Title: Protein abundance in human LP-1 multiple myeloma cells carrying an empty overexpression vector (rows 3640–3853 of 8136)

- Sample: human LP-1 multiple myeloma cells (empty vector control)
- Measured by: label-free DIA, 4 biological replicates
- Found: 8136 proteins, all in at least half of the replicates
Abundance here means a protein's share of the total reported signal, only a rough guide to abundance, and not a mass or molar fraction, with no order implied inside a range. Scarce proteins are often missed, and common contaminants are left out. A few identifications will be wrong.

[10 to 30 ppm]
- ABCF3 (ATP-binding cassette sub-family F member 3)
- ADGRE5 (Adhesion G protein-coupled receptor E5)
- AGRN (Agrin)
- AKAP1 (A-kinase anchor protein 1, mitochondrial)
- AKAP9 (A-kinase anchor protein 9)
- AKR1B10 (Aldo-keto reductase family 1 member B10)
- ALG2 (Alpha-1,3/1,6-mannosyltransferase ALG2)
- ANKMY2 (Ankyrin repeat and MYND domain-containing protein 2)
- APBA2 (Amyloid-beta A4 precursor protein-binding family A member 2)
- ARIH1 (E3 ubiquitin-protein ligase ARIH1)
- ARNT (Aryl hydrocarbon receptor nuclear translocator)
- ARRB2 (Beta-arrestin-2)
- ATAD2B (ATPase family AAA domain-containing protein 2B)
- ATP5MJ (ATP synthase F(0) complex subunit j, mitochondrial)
- ATP6V1D (V-type proton ATPase subunit D)
- ATXN1 (Ataxin-1)
- AUP1 (Lipid droplet-regulating VLDL assembly factor AUP1)
- BIRC5 (Baculoviral IAP repeat-containing protein 5)
- C1orf50 (Uncharacterized protein C1orf50)
- C9orf78 (Splicing factor C9orf78)
- CARMIL2 (Capping protein, Arp2/3 and myosin-I linker protein 2)
- CBLB (E3 ubiquitin-protein ligase CBL-B)
- CCDC117 (Coiled-coil domain-containing protein 117)
- CCDC88A (Girdin)
- CCDC88C (Protein Daple)
- CDC27 (Cell division cycle protein 27 homolog)
- CDK10 (Cyclin-dependent kinase 10)
- CDK5 (Cyclin-dependent kinase 5)
- CENPH (Centromere protein H)
- CENPP (Centromere protein P)
- CHAF1B (Chromatin assembly factor 1 subunit B)
- CHCHD4 (Mitochondrial intermembrane space import and assembly protein 40)
- COG5 (Conserved oligomeric Golgi complex subunit 5)
- COMMD6 (COMM domain-containing protein 6)
- COMMD8 (COMM domain-containing protein 8)
- COPS7A (COP9 signalosome complex subunit 7a)
- CRK (Adapter molecule crk)
- CTAG1A (Cancer/testis antigen 1)
- CYFIP2 (Cytoplasmic FMR1-interacting protein 2)
- DBR1 (Lariat debranching enzyme)
- DDX59 (Probable ATP-dependent RNA helicase DDX59)
- DNAJC13 (DnaJ homolog subfamily C member 13)
- DPH1 (2-(3-amino-3-carboxypropyl)histidine synthase subunit 1)
- DPYD (Dihydropyrimidine dehydrogenase [NADP(+)])
- DUSP3 (Dual specificity protein phosphatase 3)
- EEF1AKMT2 (EEF1A lysine methyltransferase 2)
- EEFSEC (Selenocysteine-specific elongation factor)
- EHBP1L1 (EH domain-binding protein 1-like protein 1)
- ELOF1 (Transcription elongation factor 1 homolog)
- ELP1 (Elongator complex protein 1)
- ELP2 (Elongator complex protein 2)
- ELP4 (Elongator complex protein 4)
- EMC4 (ER membrane protein complex subunit 4)
- EPHX1 (Epoxide hydrolase 1)
- EPN2 (Epsin-2)
- ERCC6L (DNA excision repair protein ERCC-6-like)
- ERLEC1 (Endoplasmic reticulum lectin 1)
- EXOC3 (Exocyst complex component 3)
- FBXL12 (F-box/LRR-repeat protein 12)
- FKBP15 (FK506-binding protein 15)
- FNDC3A (Fibronectin type-III domain-containing protein 3A)
- FXR2 (RNA-binding protein FXR2)
- GLTP (Glycolipid transfer protein)
- GMIP (GEM-interacting protein)
- GOLGA3 (Golgin subfamily A member 3)
- GOPC (Golgi-associated PDZ and coiled-coil motif-containing protein)
- GPS2 (G protein pathway suppressor 2)
- GSTCD (Glutathione S-transferase C-terminal domain-containing protein)
- GTF2E1 (General transcription factor IIE subunit 1)
- GTF2E2 (Transcription initiation factor IIE subunit beta)
- GTF2H1 (General transcription factor IIH subunit 1)
- HACD3 (Very-long-chain (3R)-3-hydroxyacyl-CoA dehydratase 3)
- HDAC3 (Histone deacetylase 3)
- HERC4 (Probable E3 ubiquitin-protein ligase HERC4)
- HMGXB4 (HMG domain-containing protein 4)
- HOMEZ (Homeobox and leucine zipper protein Homez)
- IKBKB (Inhibitor of nuclear factor kappa-B kinase subunit beta)
- ILK (Scaffold protein ILK)
- INIP (SOSS complex subunit C)
- INTS1 (Integrator complex subunit 1)
- INTS11 (Integrator complex subunit 11)
- INTS14 (Integrator complex subunit 14)
- ITGA4 (Integrin alpha-4)
- ITGB1 (Integrin beta-1)
- ITM2B (Integral membrane protein 2B)
- JUP (Junction plakoglobin)
- KNSTRN (Small kinetochore-associated protein)
- L3MBTL3 (Lethal(3)malignant brain tumor-like protein 3)
- LACC1 (Purine nucleoside phosphorylase LACC1)
- LANCL2 (LanC-like protein 2)
- LEMD2 (LEM domain-containing protein 2)
- LNPEP (Leucyl-cystinyl aminopeptidase)
- LRCH3 (DISP complex protein LRCH3)
- LRRC57 (Leucine-rich repeat-containing protein 57)
- LZIC (Protein LZIC)
- MAGEA3 (Melanoma-associated antigen 3)
- MAGEA4 (Melanoma-associated antigen 4)
- MAP2K7 (Dual specificity mitogen-activated protein kinase kinase 7)
- MBOAT7 (Membrane-bound acylglycerophosphatidylinositol O-acyltransferase MBOAT7)
- MED16 (Mediator of RNA polymerase II transcription subunit 16)
- MEF2C (Myocyte-specific enhancer factor 2C)
- METTL13 (eEF1A lysine and N-terminal methyltransferase)
- METTL26 (Methyltransferase-like 26)
- MFN2 (Mitofusin-2)
- MGA (MAX gene-associated protein)
- MKRN2 (E3 ubiquitin-protein ligase makorin-2)
- MOB3A (MOB kinase activator 3A)
- MRPL42 (Large ribosomal subunit protein mL42)
- MRPS5 (Small ribosomal subunit protein uS5m)
- MTA3 (Metastasis-associated protein MTA3)
- MTFR1 (Mitochondrial fission regulator 1)
- MTFR1L (Mitochondrial fission regulator 1-like)
- MTPAP (Poly(A) RNA polymerase, mitochondrial)
- MYO19 (Unconventional myosin-XIX)
- NABP2 (SOSS complex subunit B1)
- NENF (Neudesin)
- NHLRC2 (NHL repeat-containing protein 2)
- NLRX1 (NLR family member X1)
- NRBP1 (Nuclear receptor-binding protein)
- NUDT9 (ADP-ribose pyrophosphatase, mitochondrial)
- NUF2 (Kinetochore protein Nuf2)
- ORC3 (Origin recognition complex subunit 3)
- OSBPL8 (Oxysterol-binding protein-related protein 8)
- PARP2 (Poly [ADP-ribose] polymerase 2)
- PAXX (Protein PAXX)
- PBX2 (Pre-B-cell leukemia transcription factor 2)
- PCM1 (Pericentriolar material 1 protein)
- PEPD (Xaa-Pro dipeptidase)
- PHAX (Phosphorylated adapter RNA export protein)
- PKN2 (Serine/threonine-protein kinase N2)
- PPAN (Suppressor of SWI4 1 homolog)
- PPP2R5C (Serine/threonine-protein phosphatase 2A 56 kDa regulatory subunit gamma isoform)
- PRC1 (Protein regulator of cytokinesis 1)
- PRIM2 (DNA primase large subunit)
- PRMT6 (Protein arginine N-methyltransferase 6)
- PTPN6 (Tyrosine-protein phosphatase non-receptor type 6)
- PXN (Paxillin)
- QRICH1 (Transcriptional regulator QRICH1)
- RABGGTA (Geranylgeranyl transferase type-2 subunit alpha)
- RAC3 (Ras-related C3 botulinum toxin substrate 3)
- RBM19 (Probable RNA-binding protein 19)
- RBPJ (Recombining binding protein suppressor of hairless)
- RER1 (Protein RER1)
- REXO4 (RNA exonuclease 4)
- RIMOC1 (RAB7A-interacting MON1-CCZ1 complex subunit 1)
- RNF7 (RING-box protein 2)
- RPP40 (Ribonuclease P protein subunit p40)
- RPS19BP1 (Active regulator of SIRT1)
- RRP15 (RRP15-like protein)
- RRP7A (Ribosomal RNA-processing protein 7 homolog A)
- RUBCN (Run domain Beclin-1-interacting and cysteine-rich domain-containing protein)
- SAP30 (Histone deacetylase complex subunit SAP30)
- SCAMP2 (Secretory carrier-associated membrane protein 2)
- SEC61G (Protein transport protein Sec61 subunit gamma)
- SEL1L (Protein sel-1 homolog 1)
- SETD3 (Actin-histidine N-methyltransferase)
- SLC25A4 (ADP/ATP translocase 1)
- SLC35E1 (Solute carrier family 35 member E1)
- SLX4 (Structure-specific endonuclease subunit SLX4)
- SNIP1 (Smad nuclear-interacting protein 1)
- SPAG7 (Sperm-associated antigen 7)
- SPART (Spartin)
- SPEN (Msx2-interacting protein)
- SPG7 (Mitochondrial inner membrane m-AAA protease component paraplegin)
- SPRYD7 (SPRY domain-containing protein 7)
- SRCAP (Helicase SRCAP)
- STARD10 (START domain-containing protein 10)
- STEEP1 (STING ER exit protein)
- STK3 (Serine/threonine-protein kinase 3)
- STRIP1 (Striatin-interacting protein 1)
- STX17 (Syntaxin-17)
- STX4 (Syntaxin-4)
- SUGP1 (SURP and G-patch domain-containing protein 1)
- SURF1 (Surfeit locus protein 1)
- SVIP (Small VCP/p97-interacting protein)
- TACC3 (Transforming acidic coiled-coil-containing protein 3)
- TAF6 (Transcription initiation factor TFIID subunit 6)
- TAMM41 (Phosphatidate cytidylyltransferase, mitochondrial)
- TBC1D5 (TBC1 domain family member 5)
- TBX15 (T-box transcription factor TBX15)
- TGFBRAP1 (Transforming growth factor-beta receptor-associated protein 1)
- THG1L (Probable tRNA(His) guanylyltransferase)
- TIMM21 (Mitochondrial import inner membrane translocase subunit Tim21)
- TMED7 (Transmembrane emp24 domain-containing protein 7)
- TMEM205 (Transmembrane protein 205)
- TMEM30A (Cell cycle control protein 50A)
- TRAF2 (TNF receptor-associated factor 2)
- TRIM27 (Zinc finger protein RFP)
- TRIP11 (Thyroid receptor-interacting protein 11)
- TSC22D4 (TSC22 domain family protein 4)
- TST (Thiosulfate sulfurtransferase)
- TTC9C (Tetratricopeptide repeat protein 9C)
- TUT1 (Speckle targeted PIP5K1A-regulated poly(A) polymerase)
- TUT7 (Terminal uridylyltransferase 7)
- UBE2D1 (Ubiquitin-conjugating enzyme E2 D1)
- UBE2S (Ubiquitin-conjugating enzyme E2 S)
- UBE4B (Ubiquitin conjugation factor E4 B)
- UHRF2 (E3 ubiquitin-protein ligase UHRF2)
- UNC13B (Protein unc-13 homolog B)
- USP13 (Ubiquitin carboxyl-terminal hydrolase 13)
- USP24 (Ubiquitin carboxyl-terminal hydrolase 24)
- UTP20 (Small subunit processome component 20 homolog)
- VPS11 (Vacuolar protein sorting-associated protein 11 homolog)
- VPS16 (Vacuolar protein sorting-associated protein 16 homolog)
- VPS39 (Vam6/Vps39-like protein)
- VPS41 (Vacuolar protein sorting-associated protein 41 homolog)
- VPS45 (Vacuolar protein sorting-associated protein 45)
- WDR44 (WD repeat-containing protein 44)
- WDR48 (WD repeat-containing protein 48)
- WIPI2 (WD repeat domain phosphoinositide-interacting protein 2)
- YIF1B (Protein YIF1B)
- ZCCHC3 (Zinc finger CCHC domain-containing protein 3)
- ZFP91 (E3 ubiquitin-protein ligase ZFP91)
- ZNF687 (Zinc finger protein 687)